## PP_1291 (PhoH family protein) in Pseudomonas putida [Q88NC1]

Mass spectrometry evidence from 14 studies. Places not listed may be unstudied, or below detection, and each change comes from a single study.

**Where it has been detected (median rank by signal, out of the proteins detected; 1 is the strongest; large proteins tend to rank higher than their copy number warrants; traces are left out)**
- cultured cells | no. 470 of 2000 (14 studies, middle half 380 to 660)

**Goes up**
- Pseudomonas putida KT2440 wild-type strain cultures; acetate vs glucose as carbon source: 2.8x (n=3)
- Pseudomonas putida KT2440 wild-type strain cultures; glucose with acetate vs glucose alone: 2.4x (n=3)
- cells of engineered Pseudomonas putida KT2440 strains; evolved strain LSM1 vs parental strain JE3692, both in high sugar mixture medium: 1.8x (n=4)
- Pseudomonas putida KT2440 engineered strain 2595; 24 h vs 8 h in deepwell plates: 1.5x (n=3)
- Pseudomonas putida KT2440 engineered strain 2595; 48 h vs 8 h in tubes: 1.6x (n=3)
- Pseudomonas putida KT2440 isoprenol-producing CRISPRi strains; CRISPRi of PP_0813, PP_1769, PP_4189 vs control strain: 2.3x (n=3)
- Pseudomonas putida KT2440 CRISPRi strains engineered for isoprenol production; CRISPRi PP_0368+PP_0751+PP_4189 vs control strain: 1.5x (n=3)
- Pseudomonas putida KT2440 CRISPRi strains engineered for isoprenol production; CRISPRi PP_0751+PP_1317 vs control strain: 1.6x (n=3)

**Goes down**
- engineered Pseudomonas putida KT2440 strain grown in M9 minimal medium; p-coumarate added to D-alanine and L-malate vs D-alanine and L-malate alone: 2x (n=3)
- Pseudomonas putida KT2440 strain HGL0496 cultured in M9 glucose medium; isoprenol vs no isoprenol: 2.4x (n=3)
- Pseudomonas putida KT2440 strain HGL0500 cultured in M9 glucose medium; isoprenol vs no isoprenol: 2.3x (n=3)
- Pseudomonas putida KT2440 strain HGL0638 cultured in M9 glucose medium; isoprenol vs no isoprenol: 4.8x (n=3)
- Pseudomonas putida KT2440 CRISPRi strains engineered for isoprenol production; CRISPRi PP_0368+PP_0528+PP_0812 vs control strain: 1.7x (n=3)
- Pseudomonas putida KT2440 CRISPRi strains engineered for isoprenol production; CRISPRi PP_0812+PP_0813 vs control strain: 1.7x (n=3)
- genome-reduced Pseudomonas putida KT2440 SEM1.4 cells grown on acetate minimal medium; acetate-evolved clone vs parental strain, both grown in 100 mM acetate: 1.7x (n=4)
- genome-reduced Pseudomonas putida KT2440 SEM1.4 cells grown on acetate minimal medium; gacA E197K and fabB L77P double mutant vs parental strain, both grown in 100 mM acetate: 2x (n=4)